efl-1 E2F-like (Mammalian transcription factor) in Caenorhabditis elegans [G5EF11]

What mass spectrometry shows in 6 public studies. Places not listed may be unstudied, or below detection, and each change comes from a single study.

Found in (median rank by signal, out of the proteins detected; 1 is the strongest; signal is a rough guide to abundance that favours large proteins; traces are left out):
* whole organism — #3200 of 5100 (3 studies, 2700 to 3600)
* whole animal — #4100 of 6000 (1 study)

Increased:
* whole Caenorhabditis elegans worms; ufd-3 mutant vs wild type: 1.8× (n=3)

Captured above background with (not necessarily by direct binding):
* streptavidin pull-downs of biotinylated proteins from whole Caenorhabditis elegans animals; DAF-16::TurboID pull-down vs control line pull-down, wild-type background: quantified only in DAF-16 wild type (n=3)
* streptavidin pull-downs of biotinylated proteins from whole Caenorhabditis elegans animals; DAF-16::TurboID pull-down in daf-2(e1370) vs control line pull-down: quantified only in DAF-16 daf-2 (n=3)
* antiserum co-immunoprecipitations from lysate of mixed-stage Caenorhabditis elegans worms; Sip1 pull-down vs pre-immune serum control, at 37 °C: quantified only in Sip1 37 °C (n=3)